ARFGEF3 – ARFGEF family member 3 in Sus scrofa

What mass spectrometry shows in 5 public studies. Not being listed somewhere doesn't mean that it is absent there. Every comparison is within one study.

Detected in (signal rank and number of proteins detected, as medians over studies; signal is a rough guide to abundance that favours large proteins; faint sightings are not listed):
pituitary gland [no. 1400 of 6400 (1 study)]
caudate nucleus [no. 1900 of 5100 (1 study)]
cerebral cortex [no. 1900 of 4600 (1 study)]
pancreas [no. 2300 of 6500 (2 studies, 2200 to 2400)]
stomach pylorus [no. 1800 of 3000 (1 study)]